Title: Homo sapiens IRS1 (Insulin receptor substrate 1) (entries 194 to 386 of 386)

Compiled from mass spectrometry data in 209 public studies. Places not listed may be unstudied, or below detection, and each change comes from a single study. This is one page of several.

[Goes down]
Nutlin-3a (24 h) vs DMSO, in parental cells [human U2OS osteosarcoma cells]: 1.6× (n=10)
Nutlin-3a (24 h) vs DMSO, in RFX7 knock-out cells [human U2OS osteosarcoma cells]: 1.6× (n=10)
TBXT-inhibiting DARPin D4 vs control DARPin E3_5, both with non-targeting sgRNA [human UM-Chor1 chordoma cells expressing Cas9]: 1.5× (n=3)
TBXT-inhibiting DARPin D4 vs control DARPin E3_5, both with IGFBP3 knockout [human UM-Chor1 chordoma cells expressing Cas9]: 2.4× (n=3)

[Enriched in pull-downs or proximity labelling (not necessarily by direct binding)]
anti-Protrudin immunoprecipitation vs no-antibody control [immunoprecipitates from DSP-crosslinked human HCT116 cells]: 2.1× (n=3)
BirA-TAZ pull-down vs BirA empty [streptavidin BioID pull-downs from human LX-2 hepatic stellate cells]: quantified only in BirA-TAZ (n=3)

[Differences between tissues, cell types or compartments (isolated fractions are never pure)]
foreskin fibroblasts vs H9 embryonic stem cells [Homo sapiens]: 1.5× higher (n=3)

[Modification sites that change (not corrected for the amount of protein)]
S1000 phosphorylation (P35568): 10% serum (10 min) vs untreated [human cardiac myocytes (HCM) in culture]: 22× higher (n=4)
S1005 phosphorylation (P35568): 10% serum (10 min) vs untreated [human BT-474 cells]: 2× higher (n=4)
S1005 phosphorylation (P35568): 10% serum (10 min) vs untreated [human cardiac myocytes (HCM) in culture]: 6.2× lower (n=4)
S1043 phosphorylation (P35568): 10% serum (10 min) vs untreated [human cardiac myocytes (HCM) in culture]: 69× lower (n=4)
S1078 phosphorylation (P35568): MRTX1257 (24 h) vs DMSO [human NCI-H358 lung cancer cells]: 1.7× lower (n=4)
S1078 phosphorylation (P35568): Salmonella infection (2 h) vs uninfected [human HCT116 cells]: 1.5× higher (n=3)
S1078 phosphorylation (P35568): monkeypox virus infection (24 h) vs mock [human foreskin fibroblast HFF-1 cells]: 3× lower (n=5)
S1078 phosphorylation (P35568): long-term estrogen-deprived (LTED) vs parental, both serum-starved and unstimulated [human MCF7 breast cancer cells]: 7.1× lower (n=3)
S1078 phosphorylation (P35568): tamoxifen-resistant (TAMR) vs parental, both serum-starved and unstimulated [human MCF7 breast cancer cells]: 4.7× lower (n=3)
S1078 phosphorylation (P35568): vvDD-IL2 vaccinia virus infection vs mock [human PANC-1 pancreatic carcinoma cells]: 1.5× lower (n=4)
S1078 phosphorylation (P35568): USP7 inhibitor (2 h) vs untreated [human retinal pigment epithelial cells]: 1.4× higher (n=3)
S1078 phosphorylation (P35568): USP7 inhibitor (4 h) vs untreated [human retinal pigment epithelial cells]: 1.6× higher (n=2)
S1078 phosphorylation (P35568): MRTX1257 (24 h) vs DMSO [human SW837 colorectal cancer cells]: 1.6× lower (n=4)
S1078 phosphorylation (P35568): MRTX1257 (72 h) vs DMSO [human SW837 colorectal cancer cells]: 1.5× lower (n=4)
S1078 phosphorylation (P35568): 10 µM ALGERNON (72 h) vs untreated [human U251 glioblastoma cells]: 1.8× higher (n=4)
S1100 phosphorylation (P35568): MRTX1257 (72 h) vs DMSO [human NCI-H358 lung cancer cells]: 1.4× lower (n=4)
S1100 phosphorylation (P35568): Salmonella infection (30 min) vs uninfected [human HCT116 cells]: 2.2× higher (n=3)
S1100 phosphorylation (P35568): Salmonella infection (2 h) vs uninfected [human HCT116 cells]: 1.7× higher (n=3)
S1100 phosphorylation (P35568): DYRK1A(WT)-SFB overexpression vs parental [human RPE-1 retinal pigment epithelial cells]: 2× lower (n=4)
S1100 phosphorylation (P35568): 2 µM rosiglitazone vs solvent control [differentiated human SGBS adipocytes at day 12]: 2.3× higher (n=4)
S1100 phosphorylation (P35568): differentiated adipocytes (solvent) vs preadipocytes [differentiated human SGBS adipocytes at day 12 vs human SGBS preadipocytes]: 5.5× higher (n=4)
S1100 phosphorylation (P35568): MRTX1257 (24 h) vs DMSO [human SW837 colorectal cancer cells]: 1.4× lower (n=4)
S1101 phosphorylation (P35568): CT45 siRNA vs control siRNA, untreated [human 59M ovarian cancer cells]: 1.5× lower (n=4)
S1101 phosphorylation (P35568): MRTX1257 (24 h) vs DMSO [human NCI-H358 lung cancer cells]: 1.3× lower (n=4)
S1101 phosphorylation (P35568): glucagon vs vehicle [human hepatocellular carcinoma cells, phosphopeptide-enriched]: 1.9× lower (n=4)
S1101 phosphorylation (P35568): long-term estrogen-deprived (LTED) vs parental, both serum-starved and unstimulated [human MCF7 breast cancer cells]: 14× lower (n=3)
S1101 phosphorylation (P35568): 2 µM rosiglitazone vs solvent control [differentiated human SGBS adipocytes at day 12]: 2.7× higher (n=4)
S1101 phosphorylation (P35568): differentiated adipocytes (solvent) vs preadipocytes [differentiated human SGBS adipocytes at day 12 vs human SGBS preadipocytes]: 4.1× higher (n=4)
S1101 phosphorylation (P35568): 4 days vs 0 min of differentiation [human pluripotent stem cells differentiating into cerebral organoids]: 1.3× lower (n=4)
S1101 phosphorylation (P35568): MRTX1257 (24 h) vs DMSO [human SW837 colorectal cancer cells]: 1.7× lower (n=4)
S1101 phosphorylation (P35568): MRTX1257 (72 h) vs DMSO [human SW837 colorectal cancer cells]: 1.7× lower (n=4)
S1142 phosphorylation (P35568): 10% serum (10 min) vs untreated [human cardiac myocytes (HCM) in culture]: 2.1× higher (n=4)
S1142 and/or S1143 phosphorylation (P35568): 2 µM rosiglitazone vs solvent control [differentiated human SGBS adipocytes at day 12]: 3.1× higher (n=4)
S1145 phosphorylation (P35568): 2 µM rosiglitazone vs solvent control [differentiated human SGBS adipocytes at day 12]: 3.1× higher (n=4)
S1145 phosphorylation (P35568): differentiated adipocytes (solvent) vs preadipocytes [differentiated human SGBS adipocytes at day 12 vs human SGBS preadipocytes]: 4.7× higher (n=4)
S1222 phosphorylation (P35568): MRTX1257 (24 h) vs DMSO [human SW837 colorectal cancer cells]: 1.6× lower (n=4)
S1222 phosphorylation (P35568): MRTX1257 (72 h) vs DMSO [human SW837 colorectal cancer cells]: 3× lower (n=4)
S1223 phosphorylation (P35568): 10% serum (10 min) vs untreated [human BT-474 cells]: 3× lower (n=4)
S270 phosphorylation (P35568): MRTX1257 (24 h) vs DMSO [human NCI-H358 lung cancer cells]: 1.3× lower (n=4)
S270 phosphorylation (P35568): 10% serum (10 min) vs untreated [human HaCaT cells]: 2.1× higher (n=4)
S270 phosphorylation (P35568): 10% serum (10 min) vs untreated [human HepG2 cells]: 2.4× higher (n=4)
S270 phosphorylation (P35568): cardiac progenitor cell EVs (30 min) vs PBS [human HMEC-1 microvascular endothelial cells]: 2× higher (n=3)
S270 phosphorylation (P35568): 10% serum (10 min) vs untreated [human MIA PaCa-2 cells]: 1.7× higher (n=4)
S270 phosphorylation (P35568): 10% serum (10 min) vs untreated [human ML-1 cells]: 2.4× higher (n=4)
S270 phosphorylation (P35568): cisplatin for 24 h vs untreated, V5 control cells [human OVCAR5 ovarian cancer cells]: 1.9× higher (n=4)
S270 phosphorylation (P35568): cisplatin for 24 h vs untreated, V5-CT45 cells [human OVCAR5 ovarian cancer cells]: 3.8× higher (n=4)
S270 phosphorylation (P35568): 2 µM rosiglitazone vs solvent control [differentiated human SGBS adipocytes at day 12]: 2.9× higher (n=4)
S270 phosphorylation (P35568): MRTX1257 (24 h) vs DMSO [human SW837 colorectal cancer cells]: 1.6× lower (n=4)
S270 phosphorylation (P35568): MRTX1257 (72 h) vs DMSO [human SW837 colorectal cancer cells]: 1.5× lower (n=4)
S270 phosphorylation (P35568): 10 µM ALGERNON (72 h) vs untreated [human U251 glioblastoma cells]: 1.7× higher (n=4)
S3 phosphorylation (P35568): MRTX1257 (24 h) vs DMSO [human NCI-H358 lung cancer cells]: 1.4× lower (n=4)
S3 phosphorylation (P35568): monkeypox virus infection (12 h) vs mock [human foreskin fibroblast HFF-1 cells]: 2× lower (n=5)
S3 phosphorylation (P35568): monkeypox virus infection (24 h) vs mock [human foreskin fibroblast HFF-1 cells]: 2.1× lower (n=5)
S3 phosphorylation (P35568): calcium ionophore-derived EVs (30 min) vs PBS [human HMEC-1 microvascular endothelial cells]: 1.7× higher (n=3)
S3 phosphorylation (P35568): long-term estrogen-deprived (LTED) vs parental, both serum-starved and unstimulated [human MCF7 breast cancer cells]: 5.5× lower (n=3)
S3 phosphorylation (P35568): MRTX1257 (24 h) vs DMSO [human MIA PaCa-2 pancreatic cancer cells]: 1.3× higher (n=4)
S3 phosphorylation (P35568): cisplatin for 24 h vs untreated, V5 control cells [human OVCAR5 ovarian cancer cells]: 1.6× lower (n=4)
S3 phosphorylation (P35568): cisplatin for 24 h vs untreated, V5-CT45 cells [human OVCAR5 ovarian cancer cells]: 2.7× lower (n=4)
S3 phosphorylation (P35568): MRTX1257 (24 h) vs DMSO [human SW837 colorectal cancer cells]: 1.9× lower (n=4)
S3 phosphorylation (P35568): MRTX1257 (72 h) vs DMSO [human SW837 colorectal cancer cells]: 1.9× lower (n=4)
S3 phosphorylation (P35568): 10 µM ALGERNON (72 h) vs untreated [human U251 glioblastoma cells]: 2× higher (n=4)
S307 phosphorylation (P35568): 10% serum (10 min) vs untreated [human cardiac myocytes (HCM) in culture]: 22× higher (n=4)
S307 phosphorylation (P35568): 10% serum (10 min) vs untreated [human DLD-1 cells]: 310× higher (n=4)
S307 phosphorylation (P35568): 10% serum (10 min) vs untreated [human HaCaT cells]: 25× higher (n=4)
S307 phosphorylation (P35568): monkeypox virus infection (24 h) vs mock [human foreskin fibroblast HFF-1 cells]: quantified only in MPXV 24 h (n=5)
S307 phosphorylation (P35568): 10 µM ALGERNON (72 h) vs untreated [human U251 glioblastoma cells]: 2.2× higher (n=4)
S315 phosphorylation (P35568): 10% serum (10 min) vs untreated [human DLD-1 cells]: 39× lower (n=4)
S315 and/or S323 phosphorylation (P35568): 2 µM rosiglitazone vs solvent control [differentiated human SGBS adipocytes at day 12]: 1.9× higher (n=4)
S315 and/or S323 phosphorylation (P35568): differentiated adipocytes (solvent) vs preadipocytes [differentiated human SGBS adipocytes at day 12 vs human SGBS preadipocytes]: 5.1× higher (n=4)
S323 phosphorylation (P35568): 10% serum (10 min) vs untreated [human cardiac myocytes (HCM) in culture]: 2.1× lower (n=4)
S323 phosphorylation (P35568): 10% serum (10 min) vs untreated [human HepG2 cells]: 1.7× lower (n=4)
S323 phosphorylation (P35568): 10% serum (10 min) vs untreated [human ML-1 cells]: 190× lower (n=4)
S323 phosphorylation (P35568): cisplatin for 24 h vs untreated, V5 control cells [human OVCAR5 ovarian cancer cells]: 1.6× lower (n=4)
S323 phosphorylation (P35568): DYRK1B-SFB overexpression (doxycycline, 36 h) vs DYRK1B control line [human RPE1 epithelial cells]: 1.7× higher (n=2)
S330 phosphorylation (P35568): 10% serum (10 min) vs untreated [human cardiac myocytes (HCM) in culture]: 2.7× higher (n=4)
S330 phosphorylation (P35568): 10% serum (10 min) vs untreated [human DLD-1 cells]: 1.6× higher (n=4)
S330 phosphorylation (P35568): 10% serum (10 min) vs untreated [human HaCaT cells]: 6.3× higher (n=4)
S330 phosphorylation (P35568): Salmonella infection (30 min) vs uninfected [human HCT116 cells]: 2.6× higher (n=3)
S330 phosphorylation (P35568): Salmonella infection (2 h) vs uninfected [human HCT116 cells]: 2.4× higher (n=3)
S330 phosphorylation (P35568): 14H SGK inhibitor vs DMSO, both with IGF1 [human HEK293 cells]: 1.5× lower (n=3)
S330 phosphorylation (P35568): glucagon vs vehicle [human hepatocellular carcinoma cells, phosphopeptide-enriched]: 2.5× higher (n=4)
S330 phosphorylation (P35568): 10% serum (10 min) vs untreated [human HepG2 cells]: 2.2× higher (n=4)
S330 phosphorylation (P35568): 10% serum (10 min) vs untreated [human MIA PaCa-2 cells]: 3.1× higher (n=4)
S330 phosphorylation (P35568): 10% serum (10 min) vs untreated [human ML-1 cells]: 2.3× higher (n=4)
S330 phosphorylation (P35568): cisplatin for 24 h vs untreated, V5-CT45 cells [human OVCAR5 ovarian cancer cells]: 3.3× higher (n=4)
S330 phosphorylation (P35568): DYRK1A(WT)-SFB overexpression vs parental [human RPE-1 retinal pigment epithelial cells]: 1.5× lower (n=4)
S330 phosphorylation (P35568): kinase-dead DYRK1A(K188R)-SFB vs wild-type DYRK1A-SFB overexpression [human RPE-1 retinal pigment epithelial cells]: 1.8× higher (n=4)
S330 phosphorylation (P35568): 2 µM rosiglitazone vs solvent control [differentiated human SGBS adipocytes at day 12]: 1.5× higher (n=4)
S330 phosphorylation (P35568): differentiated adipocytes (solvent) vs preadipocytes [differentiated human SGBS adipocytes at day 12 vs human SGBS preadipocytes]: 5.3× higher (n=4)
S341 phosphorylation (P35568): 10% serum (10 min) vs untreated [human DLD-1 cells]: 6.2× lower (n=4)
S345 phosphorylation (P35568): cisplatin for 24 h vs untreated, V5-CT45 cells [human OVCAR5 ovarian cancer cells]: 2.7× higher (n=4)
S348 phosphorylation (P35568): 10% serum (10 min) vs untreated [human cardiac myocytes (HCM) in culture]: 1.5× lower (n=4)
S348 phosphorylation (P35568): 10% serum (10 min) vs untreated [human DLD-1 cells]: 1.6× lower (n=4)
S348 phosphorylation (P35568): 10% serum (10 min) vs untreated [human HaCaT cells]: 1.5× lower (n=4)
S348 phosphorylation (P35568): Salmonella infection for 2 h vs 30 min [human HCT116 cells]: 2× higher (n=3)
S348 phosphorylation (P35568): 14H SGK inhibitor vs DMSO, both with IGF1 [human HEK293 cells]: 1.7× lower (n=3)
S348 phosphorylation (P35568): 10% serum (10 min) vs untreated [human MIA PaCa-2 cells]: 1.6× lower (n=4)
S348 phosphorylation (P35568): DYRK1A(WT)-SFB overexpression vs parental [human RPE-1 retinal pigment epithelial cells]: 1.9× lower (n=4)
S348 phosphorylation (P35568): kinase-dead DYRK1A(K188R)-SFB vs wild-type DYRK1A-SFB overexpression [human RPE-1 retinal pigment epithelial cells]: 1.5× higher (n=4)
S348 phosphorylation (P35568): differentiated adipocytes (solvent) vs preadipocytes [differentiated human SGBS adipocytes at day 12 vs human SGBS preadipocytes]: 6.5× higher (n=4)
S348 phosphorylation (P35568): 4 days vs 0 min of differentiation [human pluripotent stem cells differentiating into cerebral organoids]: 1.6× lower (n=4)
S348 phosphorylation (P35568): 8 days vs 0 min of differentiation [human pluripotent stem cells differentiating into cerebral organoids]: 1.6× lower (n=4)
S374 phosphorylation (P35568): 10% serum (10 min) vs untreated [human cardiac myocytes (HCM) in culture]: 2.3× higher (n=4)
S374 phosphorylation (P35568): 10% serum (10 min) vs untreated [human ML-1 cells]: 3.3× higher (n=4)
S374 phosphorylation (P35568): okadaic acid vs untreated [human retinal pigment epithelial cells]: 1.4× lower (n=3)
S374 phosphorylation (P35568): DYRK1B-SFB overexpression (doxycycline, 36 h) vs DYRK1B control line [human RPE1 epithelial cells]: 2.1× lower (n=2)
S374 phosphorylation (P35568): 2 µM rosiglitazone vs solvent control [differentiated human SGBS adipocytes at day 12]: 6× higher (n=4)
S374 phosphorylation (P35568): differentiated adipocytes (solvent) vs preadipocytes [differentiated human SGBS adipocytes at day 12 vs human SGBS preadipocytes]: 2.3× higher (n=4)
S383 phosphorylation (P35568): 10% serum (10 min) vs untreated [human cardiac myocytes (HCM) in culture]: 7.3× lower (n=4)
S413 phosphorylation (P35568): 10% serum (10 min) vs untreated [human DLD-1 cells]: 89× higher (n=4)
S413 phosphorylation (P35568): 10% serum (10 min) vs untreated [human HepG2 cells]: 19× lower (n=4)
S413 phosphorylation (P35568): 10% serum (10 min) vs untreated [human ML-1 cells]: 2× higher (n=4)
S419 phosphorylation (P35568): 10% serum (10 min) vs untreated [human DLD-1 cells]: 17× lower (n=4)
S527 phosphorylation (P35568): 10% serum (10 min) vs untreated [human cardiac myocytes (HCM) in culture]: 2.9× higher (n=4)
S527 phosphorylation (P35568): 10% serum (10 min) vs untreated [human DLD-1 cells]: 2.2× higher (n=4)
S527 phosphorylation (P35568): 10% serum (10 min) vs untreated [human HaCaT cells]: 16× higher (n=4)
S527 phosphorylation (P35568): Salmonella infection (30 min) vs uninfected [human HCT116 cells]: 1.7× higher (n=3)
S527 phosphorylation (P35568): Salmonella infection (2 h) vs uninfected [human HCT116 cells]: 1.8× higher (n=3)
S527 phosphorylation (P35568): 10% serum (10 min) vs untreated [human HepG2 cells]: 3.6× higher (n=4)
S527 phosphorylation (P35568): 10% serum (10 min) vs untreated [human ML-1 cells]: 8.9× higher (n=4)
S527 phosphorylation (P35568): cisplatin for 24 h vs untreated, V5 control cells [human OVCAR5 ovarian cancer cells]: 1.9× higher (n=4)
S527 phosphorylation (P35568): cisplatin for 24 h vs untreated, V5-CT45 cells [human OVCAR5 ovarian cancer cells]: 2.7× higher (n=4)
S527 phosphorylation (P35568): 2 µM rosiglitazone vs solvent control [differentiated human SGBS adipocytes at day 12]: 1.6× higher (n=4)
S527 phosphorylation (P35568): 10 µM ALGERNON (72 h) vs untreated [human U251 glioblastoma cells]: 1.9× higher (n=4)
S531 phosphorylation (P35568): 30 min anti-IgM stimulation vs unstimulated, both with DMSO solvent [human BL-2 Burkitt lymphoma cells]: 1.8× lower (n=2)
S531 phosphorylation (P35568): 10% serum (10 min) vs untreated [human cardiac myocytes (HCM) in culture]: 120× lower (n=4)
S531 phosphorylation (P35568): 10% serum (10 min) vs untreated [human DLD-1 cells]: 10× lower (n=4)
S531 phosphorylation (P35568): MRTX1257 (24 h) vs DMSO [human NCI-H358 lung cancer cells]: 1.3× higher (n=4)
S531 phosphorylation (P35568): Salmonella infection (2 h) vs uninfected [human HCT116 cells]: 1.9× higher (n=3)
S531 phosphorylation (P35568): 10% serum (10 min) vs untreated [human HepG2 cells]: 3.1× lower (n=4)
S531 phosphorylation (P35568): long-term estrogen-deprived (LTED) vs parental, both serum-starved and unstimulated [human MCF7 breast cancer cells]: 5.7× lower (n=3)
S531 phosphorylation (P35568): 2 µM rosiglitazone vs solvent control [differentiated human SGBS adipocytes at day 12]: 1.6× higher (n=4)
S531 phosphorylation (P35568): 10 µM L41 (72 h) vs untreated [human U251 glioblastoma cells]: 1.8× lower (n=4)
S616 phosphorylation (P35568): 10% serum (10 min) vs untreated [human cardiac myocytes (HCM) in culture]: 2.4× higher (n=4)
S616 phosphorylation (P35568): 10% serum (10 min) vs untreated [human DLD-1 cells]: 2.5× higher (n=4)
S616 phosphorylation (P35568): 10% serum (10 min) vs untreated [human HaCaT cells]: 16× higher (n=4)
S616 phosphorylation (P35568): 10% serum (10 min) vs untreated [human HepG2 cells]: 3.9× higher (n=4)
S616 phosphorylation (P35568): 10% serum (10 min) vs untreated [human MIA PaCa-2 cells]: 3.6× higher (n=4)
S616 phosphorylation (P35568): 10% serum (10 min) vs untreated [human ML-1 cells]: 5× higher (n=4)
S629 phosphorylation (P35568): CRP-XL (10 µg/ml, 5 min) vs resting [washed blood platelets from healthy adult volunteers]: 2.9× higher (n=5)
S629 phosphorylation (P35568): 10% serum (10 min) vs untreated [human DLD-1 cells]: 3.4× higher (n=4)
S629 phosphorylation (P35568): 10% serum (10 min) vs untreated [human HaCaT cells]: 2.9× higher (n=4)
S629 phosphorylation (P35568): erdafitinib-resistant vs parental [human JMSU1 bladder cancer cells]: 3.4× lower (n=3)
S629 phosphorylation (P35568): 10% serum (10 min) vs untreated [human MIA PaCa-2 cells]: 2× higher (n=4)
S629 phosphorylation (P35568): cisplatin for 24 h vs untreated, V5-CT45 cells [human OVCAR5 ovarian cancer cells]: 3.6× higher (n=4)
S629 phosphorylation (P35568): DYRK1A(WT)-SFB overexpression vs parental [human RPE-1 retinal pigment epithelial cells]: 1.3× lower (n=4)
S629 phosphorylation (P35568): 2 µM rosiglitazone vs solvent control [differentiated human SGBS adipocytes at day 12]: 3.8× higher (n=4)
S636 phosphorylation (P35568): 10% serum (10 min) vs untreated [human BT-474 cells]: 2.4× higher (n=4)
S636 phosphorylation (P35568): 10% serum (10 min) vs untreated [human DLD-1 cells]: 1.7× higher (n=4)
S636 phosphorylation (P35568): 10% serum (10 min) vs untreated [human HepG2 cells]: 2.2× higher (n=4)
S636 phosphorylation (P35568): long-term estrogen-deprived (LTED) vs parental, both serum-starved and unstimulated [human MCF7 breast cancer cells]: 4.8× lower (n=3)
S636 phosphorylation (P35568): tamoxifen-resistant (TAMR) vs parental, both serum-starved and unstimulated [human MCF7 breast cancer cells]: 3× lower (n=3)
S636 phosphorylation (P35568): 10% serum (10 min) vs untreated [human ML-1 cells]: 1.9× higher (n=4)
S636 phosphorylation (P35568): cisplatin for 24 h vs untreated, V5 control cells [human OVCAR5 ovarian cancer cells]: 2.7× higher (n=4)
S636 phosphorylation (P35568): cisplatin for 24 h vs untreated, V5-CT45 cells [human OVCAR5 ovarian cancer cells]: 4.3× higher (n=4)
S636 phosphorylation (P35568): USP7 inhibitor (4 h) vs untreated [human retinal pigment epithelial cells]: 1.4× higher (n=2)
S636 phosphorylation (P35568): okadaic acid vs untreated [human retinal pigment epithelial cells]: 1.4× higher (n=3)
S636 phosphorylation (P35568): DYRK1A(WT)-SFB overexpression vs parental [human RPE-1 retinal pigment epithelial cells]: 1.6× lower (n=4)
S636 phosphorylation (P35568): kinase-dead DYRK1A(K188R)-SFB vs wild-type DYRK1A-SFB overexpression [human RPE-1 retinal pigment epithelial cells]: 1.4× higher (n=4)
S636 phosphorylation (P35568): 2 µM rosiglitazone vs solvent control [differentiated human SGBS adipocytes at day 12]: 3.1× higher (n=4)
S636 phosphorylation (P35568): 4 days vs 0 min of differentiation [human pluripotent stem cells differentiating into cerebral organoids]: 1.3× lower (n=4)
S639 phosphorylation (P35568): 10% serum (10 min) vs untreated [human cardiac myocytes (HCM) in culture]: 1.9× higher (n=4)
S766 phosphorylation (P35568): 10% serum (10 min) vs untreated [human cardiac myocytes (HCM) in culture]: 1.6× lower (n=4)
S766 phosphorylation (P35568): Salmonella infection (30 min) vs uninfected [human HCT116 cells]: 1.8× lower (n=3)
S766 phosphorylation (P35568): MRTX1257 (72 h) vs DMSO [human SW837 colorectal cancer cells]: 1.8× lower (n=4)
S794 phosphorylation (P35568): Prostetin (250 nM, 1 h) vs DMSO, both stimulated with bFGF [human D425 medulloblastoma cells]: 1.8× lower (n=3)
S794 phosphorylation (P35568): MRTX1257 (24 h) vs DMSO [human MIA PaCa-2 pancreatic cancer cells]: 1.7× higher (n=4)
S862 phosphorylation (P35568): glucagon vs vehicle [human hepatocellular carcinoma cells, phosphopeptide-enriched]: 4.8× higher (n=4)
S862 phosphorylation (P35568): vvDD-IL2 vaccinia virus infection vs mock [human PANC-1 pancreatic carcinoma cells]: 2.5× lower (n=4)
S862 phosphorylation (P35568): MRTX1257 (24 h) vs DMSO [human SW837 colorectal cancer cells]: 1.5× lower (n=4)
S892 phosphorylation (P35568): long-term estrogen-deprived (LTED) vs parental, both serum-starved and unstimulated [human MCF7 breast cancer cells]: 4.1× lower (n=3)
S995 phosphorylation (P35568): 10% serum (10 min) vs untreated [human DLD-1 cells]: 4.2× lower (n=4)
T1103 phosphorylation (P35568): 2 µM rosiglitazone vs solvent control [differentiated human SGBS adipocytes at day 12]: 1.6× higher (n=4)
T1103 phosphorylation (P35568): differentiated adipocytes (solvent) vs preadipocytes [differentiated human SGBS adipocytes at day 12 vs human SGBS preadipocytes]: 4.1× higher (n=4)
T309 phosphorylation (P35568): 10% serum (10 min) vs untreated [human BT-474 cells]: 81× higher (n=4)
T309 phosphorylation (P35568): 10% serum (10 min) vs untreated [human HepG2 cells]: 130× higher (n=4)
T351 phosphorylation (P35568): differentiated adipocytes (solvent) vs preadipocytes [differentiated human SGBS adipocytes at day 12 vs human SGBS preadipocytes]: 5× higher (n=4)
T446 phosphorylation (P35568): cisplatin for 24 h vs untreated, V5-CT45 cells [human OVCAR5 ovarian cancer cells]: 4.3× higher (n=4)
T446 and/or T453 phosphorylation (P35568): monkeypox virus infection (12 h) vs mock [human foreskin fibroblast HFF-1 cells]: 1.7× lower (n=5)
T446 and/or T453 phosphorylation (P35568): monkeypox virus infection (24 h) vs mock [human foreskin fibroblast HFF-1 cells]: 4.6× lower (n=5)
T446 and/or T453 phosphorylation (P35568): 10 µM L41 (72 h) vs untreated [human U251 glioblastoma cells]: 2.9× lower (n=4)
T453 phosphorylation (P35568): 10% serum (10 min) vs untreated [human HepG2 cells]: 1.6× higher (n=4)
T453 phosphorylation (P35568): MRTX1257 (24 h) vs DMSO [human MIA PaCa-2 pancreatic cancer cells]: 1.4× higher (n=4)
T530 phosphorylation (P35568): 2 µM rosiglitazone vs solvent control [differentiated human SGBS adipocytes at day 12]: 1.7× higher (n=4)
Y632 phosphorylation (P35568): HBSS starvation (1 h) vs fed DMEM [human A549 cells]: 3× lower (n=6)
Y632 phosphorylation (P35568): osimertinib-resistant AZR3 vs sensitive parental, both DMSO-treated [human H1975 lung adenocarcinoma cells]: 1.9× lower (n=3)